**CTHT_0044390 – Phosphoenolpyruvate carboxykinase (ATP), Chaetomium thermophilum**

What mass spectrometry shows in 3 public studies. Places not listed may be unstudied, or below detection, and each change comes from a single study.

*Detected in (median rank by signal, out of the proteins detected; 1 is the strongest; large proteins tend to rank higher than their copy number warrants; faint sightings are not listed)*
  mycelium [#180 of 3700 (1 study)]
  cultured cells [#480 of 5000 (1 study)]

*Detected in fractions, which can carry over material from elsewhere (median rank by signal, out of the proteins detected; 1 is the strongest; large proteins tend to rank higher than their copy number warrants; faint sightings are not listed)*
  cultured cells, high-molecular-weight SEC fractions [#250 of 3000 (1 study)]